== Protein content of human MCF10A mammary epithelial cells (rows 1–550 of 9352) ==

MCF10A is a spontaneously immortalized, non-tumorigenic human breast epithelial line with basal-like features. It is grown in DMEM/F12 with horse serum, insulin, cholera toxin, hydrocortisone and EGF. These cells were serum-starved for 4 hours before lysis as the unstimulated controls of a 33-cell-line proteome and phosphoproteome atlas.

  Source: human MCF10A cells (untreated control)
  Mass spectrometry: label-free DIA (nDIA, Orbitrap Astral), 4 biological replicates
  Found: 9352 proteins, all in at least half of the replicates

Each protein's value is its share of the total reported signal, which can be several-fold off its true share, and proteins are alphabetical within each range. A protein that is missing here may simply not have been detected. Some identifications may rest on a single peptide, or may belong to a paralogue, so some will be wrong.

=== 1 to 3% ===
  ACTB
  H1-4
  H2AC4/H2AC25
  H4C1
  PPIA

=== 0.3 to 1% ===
  ANXA2
  EEF1A1
  ENO1
  GAPDH
  H1-3
  H2BC21
  H3C1
  HSP90AB1
  KRT6A
  KRT7
  LDHB
  PFN1
  PKM
  PRDX1
  TUBA1B

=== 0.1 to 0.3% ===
  ACTG1
  ACTN1
  AHCY
  AHNAK
  AK5
  AKR1D1
  ALDOA
  ANXA1
  ANXA5
  ARF3
  ATP5F1A
  ATP5F1B
  CALML3
  CFL1
  CLIC1
  CLIP3
  CTSD
  EEF1D
  EEF2
  EIF4A2
  EIF5A
  FLNB
  GSTP1
  H1-5
  HNRNPA1
  HNRNPA2B1
  HNRNPC
  HNRNPCL3/HNRNPCL4
  HNRNPD
  HNRNPK
  HNRNPU
  HSP90AA1
  HSP90B1
  HSPA1A/HSPA1B
  HSPA5
  HSPA8
  HSPA9
  HSPB1
  HSPD1
  HSPE1
  KRT14
  KRT18
  KRT19
  KRT8
  LDHA
  LGALS1
  LMNA
  MDH2
  MYL6
  NACA
  NCL
  NME2
  NPM1
  PGAM1
  PGK1
  PHB1
  PHB2
  PPA1
  PPIB
  PRDX5
  PRDX6
  PYGM
  RACK1
  RAN
  RDX
  RPL11
  RPL12
  RPL13
  RPL14
  RPL18
  RPL26
  RPL27A
  RPL31
  RPL4
  RPL7
  RPL7A
  RPLP0
  RPLP2
  RPS12
  RPS13
  RPS14
  RPS16
  RPS18
  RPS19
  RPS25
  RPS27A
  RPS3
  RPS4X
  RPS8
  RPSA
  S100A11
  S100A14
  S100A6
  SERPINA10
  SFN
  SLC25A5
  SRSF3
  STMN1
  TAGLN2
  TKT
  TMSB10
  TPI1
  TPM3
  TRAP1
  TUBB
  TUBB4A
  TUBB4B
  TXN
  VDAC1
  VDAC2
  VIM
  YWHAB
  YWHAE
  YWHAZ

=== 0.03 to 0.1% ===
  ABRACL
  ACAT1
  ACAT2
  ACLY
  ACP1
  ACTN4
  ACTR2
  ACTR3
  ADH5
  AK1
  AKR1B1
  ALDH7A1
  ALDOC
  ANP32A
  ANP32B
  ANXA11
  ANXA3
  ANXA8
  APEX1
  APRT
  ARF4
  ARF6
  ARHGDIA
  ARPC1B
  ARPC2
  ARPC4
  ARPC5
  ATIC
  ATOX1
  ATP1A1
  ATP1A2
  ATP1A3
  ATP1B3
  ATP2A2
  ATP5F1C
  ATP5F1D
  ATP5MF
  ATP5MG
  ATP5PB
  ATP5PD
  ATP5PF
  ATP5PO
  BANF1
  BASP1
  BLVRA
  BLVRB
  BSG
  C1QBP
  CACYBP
  CALM1/CALM2/CALM3
  CALR
  CALU
  CAND1
  CANX
  CAP1
  CAPG
  CAPN1
  CAPN2
  CAPZA1
  CAPZB
  CAVIN1
  CCT2
  CCT3
  CCT4
  CCT5
  CCT6A
  CCT6B
  CCT7
  CCT8
  CD9
  CDC42
  CKAP4
  CLIC4
  CLTC
  CLTCL1
  CNN2
  COPA
  COPB2
  COTL1
  COX4I1
  COX5B
  COX7C
  CS
  CSE1L
  CSTB
  CTNNA1
  CYB5R3
  CYCS
  DARS1
  DBI
  DDOST
  DDT
  DDX39A
  DDX39B
  DDX3Y
  DDX5
  DECR1
  DEK
  DHX9
  DLST
  DPYSL2
  DSTN
  EBF2
  EEF1B2
  EEF1E1
  EEF1G
  EFHD2
  EFTUD2
  EIF1AY
  EIF3G
  EIF4A1
  EIF4G1
  EIF4H
  EIF6
  ERH
  ERP29
  ESD
  ETF1
  ETFA
  ETFB
  EWSR1
  EZR
  FABP5
  FASN
  FAU
  FBLL1
  FDPS
  FH
  FKBP1A
  FKBP4
  FLNA
  FLNC
  FSCN1
  G6PD
  GANAB
  GART
  GDI2
  GLO1
  GLOD4
  GLRX3
  GLUD1
  GNAI1
  GNB2
  GOT2
  GPI
  GPRIN3
  GSPT2
  GSTO1
  H2AC21
  H2AZ1/H2AZ2
  H3-7
  HABP2
  HADHA
  HADHB
  HARS1
  HDGF
  HM13
  HMGA1
  HMGB1
  HMGB3
  HNRNPA0
  HNRNPA3
  HNRNPAB
  HNRNPDL
  HNRNPH1
  HNRNPL
  HNRNPM
  HSD17B10
  HSPA4
  HSPH1
  IARS1
  IDH1
  IGF2BP1
  ILF2
  ILF3
  IQGAP1
  ITGB1
  KHSRP
  KPNB1
  KRT15
  LAD1
  LAMP2
  LASP1
  LCP1
  LDHAL6B
  LGALS3
  LMAN2
  LMNB1
  LRPPRC
  LRRC59
  LTA4H
  MACROH2A1
  MAP4
  MAT2A
  MATR3
  MDH1
  MIF
  MSN
  MT-ATP6
  MT-CO2
  MTHFD1
  MVP
  MYH10
  MYH9
  MYL3
  MYL6B
  MYL9
  NAMPT
  NAP1L1
  NARS1
  NME1
  NONO
  NPEPPS
  NQO1
  OAT
  OLA1
  OR1M1
  OTUB1
  P4HB
  PA2G4
  PABPC1
  PABPC4
  PABPN1
  PAICS
  PARK7
  PARP1
  PCBP1
  PCBP2
  PDHA1
  PDIA3
  PDIA4
  PDIA6
  PEBP1
  PFKP
  PGD
  PGM5
  PHGDH
  PLEC
  PLIN3
  PLS3
  PNP
  PPA2
  PPP1CA
  PPP2R1A
  PRDX2
  PRDX3
  PRDX4
  PRKCSH
  PRKDC
  PRMT1
  PSAT1
  PSMA1
  PSMA3
  PSMA4
  PSMA5
  PSMA6
  PSMA7
  PSMA8
  PSMB2
  PSMB5
  PSMB6
  PSMD4
  PSME1
  PTBP1
  PTGES3
  PTMA
  PYGB
  RAB11B
  RAB1B
  RAB5A
  RAB7A
  RAD23B
  RANBP1
  RAP1B
  RARS1
  RBMX
  RNH1
  RNPEP
  RPL10
  RPL10A
  RPL13A
  RPL15
  RPL17
  RPL18A
  RPL19
  RPL21
  RPL22
  RPL23
  RPL23A
  RPL24
  RPL27
  RPL28
  RPL29
  RPL3
  RPL30
  RPL34
  RPL35
  RPL35A
  RPL36
  RPL38
  RPL5
  RPL6
  RPL8
  RPL9
  RPLP1
  RPN1
  RPS10
  RPS10P5
  RPS11
  RPS15A
  RPS17
  RPS2
  RPS20
  RPS21
  RPS23
  RPS24
  RPS26
  RPS27L
  RPS28
  RPS3A
  RPS5
  RPS6
  RPS7
  RPS9
  RSL1D1
  RTN3
  RTN4
  RUVBL1
  RUVBL2
  S100A10
  S100A13
  S100A16
  S100A9
  SAR1B
  SARNP
  SARS1
  SCP2
  SEPTIN9
  SERBP1
  SERPINB5
  SET
  SETSIP
  SFPQ
  SH3BGRL3
  SHMT2
  SLC25A3
  SLC25A6
  SLC3A2
  SLIRP
  SNCG
  SND1
  SNRPA
  SNRPD1
  SNRPD2
  SNRPD3
  SNRPN
  SNU13
  SOD1
  SOD2
  SPCS1
  SPRR1B
  SQOR
  SRI
  SRM
  SRP14
  SRSF1
  SRSF4
  SRSF7
  SSB
  SSBP1
  SSR4
  SSRP1
  ST13
  STIP1
  SUB1
  SUMO2
  SYNCRIP
  TAF15
  TALDO1
  TCP1
  TMA7B
  TMPO
  TMSB4X
  TOP1MT
  TPD52L2
  TPM4
  TUBA4A
  TUBB2A
  TUBB6
  TUFM
  TXNDC17
  TXNDC5
  U2AF2
  UBA1
  UBE2D2
  UBE2NL
  UBE2V1
  UGP2
  UQCR10
  UQCRC1
  UQCRC2
  UQCRFS1P1
  UQCRQ
  VAPA
  VARS1
  VCL
  VCP
  VDAC3
  VPS26A
  WDR1
  XRCC5
  XRCC6
  YBX1
  YWHAG
  YWHAQ
  ZYX

The keratins KRT7 and KRT6A rank high, as do annexins A1, A2 and A5 and glutathione S-transferase P. This is typical of basal-type epithelial cells grown in culture.